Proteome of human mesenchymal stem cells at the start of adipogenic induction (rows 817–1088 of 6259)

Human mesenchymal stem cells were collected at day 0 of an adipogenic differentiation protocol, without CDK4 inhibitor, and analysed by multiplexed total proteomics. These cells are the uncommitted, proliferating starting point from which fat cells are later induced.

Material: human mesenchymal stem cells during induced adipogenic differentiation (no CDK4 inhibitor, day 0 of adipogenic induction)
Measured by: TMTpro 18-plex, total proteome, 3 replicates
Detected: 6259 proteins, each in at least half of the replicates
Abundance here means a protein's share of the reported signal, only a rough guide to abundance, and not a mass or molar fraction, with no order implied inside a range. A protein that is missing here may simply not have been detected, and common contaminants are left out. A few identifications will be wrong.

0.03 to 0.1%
PTGR1 (Prostaglandin reductase 1) [Q14914].

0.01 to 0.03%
ABCC1 (Multidrug resistance-associated protein 1) [P33527]; ACACA (Acetyl-CoA carboxylase 1) [Q13085]; ACADM (Medium-chain specific acyl-CoA dehydrogenase, mitochondrial) [P11310]; ACAT1 (Acetyl-CoA acetyltransferase, mitochondrial) [P24752]; ACBD3 (Golgi resident protein GCP60) [Q9H3P7]; ACIN1 (Apoptotic chromatin condensation inducer in the nucleus) [Q9UKV3]; ACSL1 (Long-chain-fatty-acid--CoA ligase 1) [P33121]; ACSL3 (Fatty acid CoA ligase Acsl3) [O95573]; ACTL6A (Actin-like protein 6A) [O96019].
ACTN1 (Alpha-actinin-1) [P12814]; ADD3 (Gamma-adducin) [Q9UEY8]; ADH5 (Alcohol dehydrogenase class-3) [P11766]; AIMP1 (Aminoacyl tRNA synthase complex-interacting multifunctional protein 1) [Q12904]; AKAP13 (A-kinase anchor protein 13) [Q12802]; AKR1A1 (Aldo-keto reductase family 1 member A1) [P14550]; AKR1B1 (Aldo-keto reductase family 1 member B1) [P15121]; ALDH7A1 (Alpha-aminoadipic semialdehyde dehydrogenase) [P49419]; ALPL (Alkaline phosphatase, tissue-nonspecific isozyme) [P05186].
ANLN (Anillin) [Q9NQW6]; ANP32B (Acidic leucine-rich nuclear phosphoprotein 32 family member B) [Q92688]; ANXA7 (Annexin A7) [P20073]; AP1B1 (AP-1 complex subunit beta-1) [Q10567]; AP1M1 (AP-1 complex subunit mu-1) [Q9BXS5]; AP2M1 (AP-2 complex subunit mu) [Q96CW1]; ARHGEF12 (Rho guanine nucleotide exchange factor 12) [Q9NZN5]; ATP13A1 (Endoplasmic reticulum transmembrane helix translocase) [Q9HD20]; ATP5IF1 (ATPase inhibitor, mitochondrial) [Q9UII2].
ATP6V1B2 (V-type proton ATPase subunit B, brain isoform) [P21281]; ATRX (Transcriptional regulator ATRX) [P46100]; BAZ1B (Tyrosine-protein kinase BAZ1B) [Q9UIG0]; BCAP31 (B-cell receptor-associated protein 31) [P51572]; BICD2 (Protein bicaudal D homolog 2) [Q8TD16]; BIRC6 (Dual E2 ubiquitin-conjugating enzyme/E3 ubiquitin-protein ligase BIRC6) [Q9NR09]; BOD1L1 (Biorientation of chromosomes in cell division protein 1-like 1) [Q8NFC6]; CACYBP (Calcyclin-binding protein) [Q9HB71]; CALM3 (Calmodulin-3) [P0DP25].
CAPG (Macrophage-capping protein) [P40121]; CARS1 (Cysteine--tRNA ligase, cytoplasmic) [P49589]; CAT (Catalase) [P04040]; CBX3 (Chromobox protein homolog 3) [Q13185]; CCDC124 (Coiled-coil domain-containing protein 124) [Q96CT7]; CCDC86 (Coiled-coil domain-containing protein 86) [Q9H6F5]; CCDC88A (Girdin) [Q3V6T2]; CHERP (Calcium homeostasis endoplasmic reticulum protein) [Q8IWX8]; CHMP4B (Charged multivesicular body protein 4b) [Q9H444].
CLTA (Clathrin light chain A) [P09496]; COL5A2 (Collagen alpha-2(V) chain) [P05997]; COMT (Catechol O-methyltransferase) [P21964]; COPS3 (COP9 signalosome complex subunit 3) [Q9UNS2]; COX5B (Cytochrome c oxidase subunit 5B, mitochondrial) [P10606]; CRYBG3 (Very large A-kinase anchor protein) [Q68DQ2]; CSPG4 (Chondroitin sulfate proteoglycan 4) [Q6UVK1]; CTTNBP2NL (CTTNBP2 N-terminal-like protein) [Q9P2B4]; CUL1 (Cullin-1) [Q13616].
CUL2 (Cullin-2) [Q13617]; CUL4A (Cullin-4A) [Q13619]; DBNL (Drebrin-like protein) [Q9UJU6]; DDX27 (Probable ATP-dependent RNA helicase DDX27) [Q96GQ7]; DHX36 (ATP-dependent DNA/RNA helicase DHX36) [Q9H2U1]; DLST (Dihydrolipoyllysine-residue succinyltransferase component of 2-oxoglutarate dehydrogenase complex, mitochondrial) [P36957]; DNAJB11 (DnaJ homolog subfamily B member 11) [Q9UBS4]; DNAJC10 (DnaJ homolog subfamily C member 10) [Q8IXB1]; DNAJC7 (DnaJ homolog subfamily C member 7) [Q99615].
DNM2 (Dynamin-2) [P50570]; DNMBP (Dynamin-binding protein) [Q6XZF7]; DOCK10 (Dedicator of cytokinesis protein 10) [Q96BY6]; DPYD (Dihydropyrimidine dehydrogenase [NADP(+)]) [Q12882]; DYNC2H1 (Cytoplasmic dynein 2 heavy chain 1) [Q8NCM8]; ECE1 (Endothelin-converting enzyme 1) [P42892]; EDF1 (Endothelial differentiation-related factor 1) [O60869]; EFHD2 (EF-hand domain-containing protein D2) [Q96C19]; EGFR (Epidermal growth factor receptor) [P00533].
EHD1 (EH domain-containing protein 1) [Q9H4M9]; EIF2A (Eukaryotic translation initiation factor 2A) [Q9BY44]; EIF2AK2 (Interferon-induced, double-stranded RNA-activated protein kinase) [P19525]; EIF2S1 (Eukaryotic translation initiation factor 2 subunit 1) [P05198]; EIF3E (Eukaryotic translation initiation factor 3 subunit E) [P60228]; ELOA (Elongin-A) [Q14241]; ELOB (Elongin-B) [Q15370]; EPB41L3 (Band 4.1-like protein 3) [Q9Y2J2]; EPS15 (Epidermal growth factor receptor substrate 15) [P42566].
ERAP1 (Endoplasmic reticulum aminopeptidase 1) [Q9NZ08]; ERO1A (ERO1-like protein alpha) [Q96HE7]; ETFA (Electron transfer flavoprotein subunit alpha, mitochondrial) [P13804]; EXOC4 (Exocyst complex component 4) [Q96A65]; EXOC7 (Exocyst complex component 7) [Q9UPT5]; FAH (Fumarylacetoacetase) [P16930]; FAM114A2 (Protein FAM114A2) [Q9NRY5]; FAT1 (Protocadherin Fat 1) [Q14517]; FKBP15 (FK506-binding protein 15) [Q5T1M5].
FKBP3 (Peptidyl-prolyl cis-trans isomerase FKBP3) [Q00688]; FSTL1 (Follistatin-related protein 1) [Q12841]; FTSJ3 (pre-rRNA 2'-O-ribose RNA methyltransferase FTSJ3) [Q8IY81]; GATD3B (Putative glutamine amidotransferase-like class 1 domain-containing protein 3B, mitochondrial) [A0A0B4J2D5]; GLUD1 (Glutamate dehydrogenase 1, mitochondrial) [P00367]; GPD2 (Glycerol-3-phosphate dehydrogenase, mitochondrial) [P43304]; GPX1 (Glutathione peroxidase 1) [P07203]; GSN (Gelsolin) [P06396]; GUK1 (Guanylate kinase) [Q16774].
H2AZ1 (Histone H2A.Z) [P0C0S5]; H3C1 (Histone H3.1) [P68431]; HBS1L (HBS1-like protein) [Q9Y450]; HK2 (Hexokinase-2) [P52789]; HMBS (Porphobilinogen deaminase) [P08397]; HNRNPF (Heterogeneous nuclear ribonucleoprotein F) [P52597]; HNRNPH3 (Heterogeneous nuclear ribonucleoprotein H3) [P31942]; HP1BP3 (Heterochromatin protein 1-binding protein 3) [Q5SSJ5]; IGF2BP3 (Insulin-like growth factor 2 mRNA-binding protein 3) [O00425].
ILVBL (2-hydroxyacyl-CoA lyase 2) [A1L0T0]; INPPL1 (Phosphatidylinositol 3,4,5-trisphosphate 5-phosphatase 2) [O15357]; INTS1 (Integrator complex subunit 1) [Q8N201]; IPO4 (Importin-4) [Q8TEX9]; ITGB5 (Integrin beta-5) [P18084]; KCTD12 (BTB/POZ domain-containing protein KCTD12) [Q96CX2]; KDM3B (Lysine-specific demethylase 3B) [Q7LBC6]; LIMS1 (LIM and senescent cell antigen-like-containing domain protein 1) [P48059]; LMAN2 (Vesicular integral-membrane protein VIP36) [Q12907].
LONP1 (Lon protease homolog, mitochondrial) [P36776]; LRRFIP2 (Leucine-rich repeat flightless-interacting protein 2) [Q9Y608]; LTA4H (Leukotriene A-4 hydrolase) [P09960]; MAP1S (Microtubule-associated protein 1S) [Q66K74]; MCM3 (DNA replication licensing factor MCM3) [P25205]; ME1 (NADP-dependent malic enzyme) [P48163]; MECP2 (Methyl-CpG-binding protein 2) [P51608]; MMS19 (MMS19 nucleotide excision repair protein homolog) [Q96T76]; MOGS (Mannosyl-oligosaccharide glucosidase) [Q13724].
MRE11 (Double-strand break repair protein MRE11) [P49959]; MSH6 (DNA mismatch repair protein Msh6) [P52701]; MYO18A (Unconventional myosin-XVIIIa) [Q92614]; MYO1E (Unconventional myosin-Ie) [Q12965]; NAA15 (N-alpha-acetyltransferase 15, NatA auxiliary subunit) [Q9BXJ9]; NANS (N-acetylneuraminate-9-phosphate synthase) [Q9NR45]; NAV1 (Neuron navigator 1) [Q8NEY1]; NBAS (NBAS subunit of NRZ tethering complex) [A2RRP1]; NDUFS3 (NADH dehydrogenase [ubiquinone] iron-sulfur protein 3, mitochondrial) [O75489].
NEDD8 (Ubiquitin-like protein NEDD8) [Q15843]; NIPBL (Nipped-B-like protein) [Q6KC79]; NNMT (Nicotinamide N-methyltransferase) [P40261]; NNT (NAD(P) transhydrogenase, mitochondrial) [Q13423]; NOL6 (Nucleolar protein 6) [Q9H6R4]; NOP14 (Nucleolar protein 14) [P78316]; NQO1 (NAD(P)H dehydrogenase [quinone] 1) [P15559]; NRP1 (Neuropilin-1) [O14786]; NSUN2 (RNA cytosine C(5)-methyltransferase NSUN2) [Q08J23].
NUP133 (Nuclear pore complex protein Nup133) [Q8WUM0]; NUP155 (Nuclear pore complex protein Nup155) [O75694]; NUP205 (Nuclear pore complex protein Nup205) [Q92621]; NUP214 (Nuclear pore complex protein Nup214) [P35658]; NUP98 (Nuclear pore complex protein Nup98-Nup96) [P52948]; OAT (Ornithine aminotransferase, mitochondrial) [P04181]; OSBPL3 (Oxysterol-binding protein-related protein 3) [Q9H4L5]; PACSIN2 (Protein kinase C and casein kinase substrate in neurons protein 2) [Q9UNF0]; PCM1 (Pericentriolar material 1 protein) [Q15154].
PCYT2 (Ethanolamine-phosphate cytidylyltransferase) [Q99447]; PDAP1 (28 kDa heat- and acid-stable phosphoprotein) [Q13442]; PDGFRA (Platelet-derived growth factor receptor alpha) [P16234]; PDGFRB (Platelet-derived growth factor receptor beta) [P09619]; PDIA5 (Protein disulfide-isomerase A5) [Q14554]; PDLIM1 (PDZ and LIM domain protein 1) [O00151]; PDLIM5 (PDZ and LIM domain protein 5) [Q96HC4]; PDS5A (Sister chromatid cohesion protein PDS5 homolog A) [Q29RF7]; PDXDC1 (Pyridoxal-dependent decarboxylase domain-containing protein 1) [Q6P996].
PEAK1 (Inactive tyrosine-protein kinase PEAK1) [Q9H792]; PFKL (ATP-dependent 6-phosphofructokinase, liver type) [P17858]; PFN2 (Profilin-2) [P35080]; PGM1 (Phosphoglucomutase-1) [P36871]; PHLDB1 (Pleckstrin homology-like domain family B member 1) [Q86UU1]; PICALM (Phosphatidylinositol-binding clathrin assembly protein) [Q13492]; PMPCB (Mitochondrial-processing peptidase subunit beta) [O75439]; PNPT1 (Polyribonucleotide nucleotidyltransferase 1, mitochondrial) [Q8TCS8]; PPM1G (Protein phosphatase 1G) [O15355].
PPP2R2A (Serine/threonine-protein phosphatase 2A 55 kDa regulatory subunit B alpha isoform) [P63151]; PRKAR1A (cAMP-dependent protein kinase type I-alpha regulatory subunit) [P10644]; PRKCSH (Glucosidase 2 subunit beta) [P14314]; PRPF3 (U4/U6 small nuclear ribonucleoprotein Prp3) [O43395]; PRPF6 (Pre-mRNA-processing factor 6) [O94906]; PSMA1 (Proteasome subunit alpha type-1) [P25786]; PSMA5 (Proteasome subunit alpha type-5) [P28066]; PSMC6 (26S proteasome regulatory subunit 10B) [P62333]; PSMD5 (26S proteasome non-ATPase regulatory subunit 5) [Q16401].
PSMD9 (26S proteasome non-ATPase regulatory subunit 9) [O00233]; PTGES3 (Prostaglandin E synthase 3) [Q15185]; PTMA (Prothymosin alpha) [P06454]; PTPN11 (Tyrosine-protein phosphatase non-receptor type 11) [Q06124]; PTPN23 (Tyrosine-protein phosphatase non-receptor type 23) [Q9H3S7]; RAB1A (Ras-related protein Rab-1A) [P62820]; RABEP1 (Rab GTPase-binding effector protein 1) [Q15276]; RAI1 (Retinoic acid-induced protein 1) [Q7Z5J4]; RALY (RNA-binding protein Raly) [Q9UKM9].
RAN (GTP-binding nuclear protein Ran) [P62826]; RBM22 (Pre-mRNA-splicing factor RBM22) [Q9NW64]; RBM28 (RNA-binding protein 28) [Q9NW13]; RCN2 (Reticulocalbin-2) [Q14257]; RHOA (Transforming protein RhoA) [P61586]; RNPEP (Aminopeptidase B) [Q9H4A4]; RPL12 (Large ribosomal subunit protein uL11) [P30050]; RPL13A (Large ribosomal subunit protein uL13) [P40429]; RPL18 (Large ribosomal subunit protein eL18) [Q07020].
RPL23 (Large ribosomal subunit protein uL14) [P62829]; RPL30 (Large ribosomal subunit protein eL30) [P62888]; RPS10 (Small ribosomal subunit protein eS10) [P46783]; RPS17 (Small ribosomal subunit protein eS17) [P08708]; RPS21 (Small ribosomal subunit protein eS21) [P63220]; RPS25 (Small ribosomal subunit protein eS25) [P62851]; RPS5 (Small ribosomal subunit protein uS7) [P46782]; RRP1B (Ribosomal RNA processing protein 1 homolog B) [Q14684]; RSU1 (Ras suppressor protein 1) [Q15404].
SAMHD1 (Deoxynucleoside triphosphate triphosphohydrolase SAMHD1) [Q9Y3Z3]; SAR1A (Small COPII coat GTPase SAR1A) [Q9NR31]; SART3 (Spliceosome associated factor 3, U4/U6 recycling protein) [Q15020]; SBDS (Ribosome maturation protein SBDS) [Q9Y3A5]; SCYL1 (N-terminal kinase-like protein) [Q96KG9]; SDHA (Succinate dehydrogenase [ubiquinone] flavoprotein subunit, mitochondrial) [P31040]; SEC13 (Protein SEC13 homolog) [P55735]; SEPTIN11 (Septin-11) [Q9NVA2]; SLMAP (Sarcolemmal membrane-associated protein) [Q14BN4].
SMARCA5 (SWI/SNF-related matrix-associated actin-dependent regulator of chromatin subfamily A member 5) [O60264]; SNAP23 (Synaptosomal-associated protein 23) [O00161]; SNW1 (SNW domain-containing protein 1) [Q13573]; SORD (Sorbitol dehydrogenase) [Q00796]; SPART (Spartin) [Q8N0X7]; SPTLC2 (Serine palmitoyltransferase 2) [O15270]; SRA1 (Steroid receptor RNA activator 1) [Q9HD15]; SRP9 (Signal recognition particle 9 kDa protein) [P49458]; SRSF3 (Serine/arginine-rich splicing factor 3) [P84103].
SRSF9 (Serine/arginine-rich splicing factor 9) [Q13242]; STRAP (Serine-threonine kinase receptor-associated protein) [Q9Y3F4]; STT3A (Dolichyl-diphosphooligosaccharide--protein glycosyltransferase subunit STT3A) [P46977]; STX18 (Syntaxin-18) [Q9P2W9]; STX5 (Syntaxin-5) [Q13190]; STXBP1 (Syntaxin-binding protein 1) [P61764]; SUGT1 (Protein SGT1 homolog) [Q9Y2Z0]; SUPT5H (Transcription elongation factor SPT5) [O00267]; SVIL (Supervillin) [O95425].
SWAP70 (Switch-associated protein 70) [Q9UH65]; SYAP1 (Synapse-associated protein 1) [Q96A49]; TBC1D4 (TBC1 domain family member 4) [O60343]; TBC1D9B (TBC1 domain family member 9B) [Q66K14]; TCEA1 (Transcription elongation factor A protein 1) [P23193]; TCERG1 (Transcription elongation regulator 1) [O14776]; TGM2 (Protein-glutamine gamma-glutamyltransferase 2) [P21980]; TGOLN2 (Trans-Golgi network integral membrane protein 2) [O43493]; THOC2 (THO complex subunit 2) [Q8NI27].
THOP1 (Thimet oligopeptidase) [P52888]; TMEM214 (Transmembrane protein 214) [Q6NUQ4]; TNC (Tenascin) [P24821]; TOP2B (DNA topoisomerase 2-beta) [Q02880]; TOR1AIP1 (Torsin-1A-interacting protein 1) [Q5JTV8]; TPBG (Trophoblast glycoprotein) [Q13641]; TRIM22 (E3 ubiquitin-protein ligase TRIM22) [Q8IYM9]; TSN (Translin) [Q15631]; TTC1 (Tetratricopeptide repeat protein 1) [Q99614].
TTN (Titin) [Q8WZ42]; TUBGCP2 (Gamma-tubulin complex component 2) [Q9BSJ2]; TUT7 (Terminal uridylyltransferase 7) [Q5VYS8]; TXNRD1 (Thioredoxin reductase 1, cytoplasmic) [Q16881]; UBA6 (Ubiquitin-like modifier-activating enzyme 6) [A0AVT1]; UBE2I (SUMO-conjugating enzyme UBC9) [P63279]; UBE4A (Ubiquitin conjugation factor E4 A) [Q14139]; UGGT2 (UDP-glucose:glycoprotein glucosyltransferase 2) [Q9NYU1]; UNC45A (Protein unc-45 homolog A) [Q9H3U1].
UQCRFS1 (Cytochrome b-c1 complex subunit Rieske, mitochondrial) [P47985]; VCPIP1 (Deubiquitinating protein VCPIP1) [Q96JH7]; WNK1 (Serine/threonine-protein kinase WNK1) [Q9H4A3]; XPNPEP1 (Xaa-Pro aminopeptidase 1) [Q9NQW7]; XPO5 (Exportin-5) [Q9HAV4]; YKT6 (Synaptobrevin homolog YKT6) [O15498]; YWHAG (14-3-3 protein gamma) [P61981]; ZC3H18 (Zinc finger CCCH domain-containing protein 18) [Q86VM9]; ZC3H7A (Zinc finger CCCH domain-containing protein 7A) [Q8IWR0].
ZW10 (Centromere/kinetochore protein zw10 homolog) [O43264].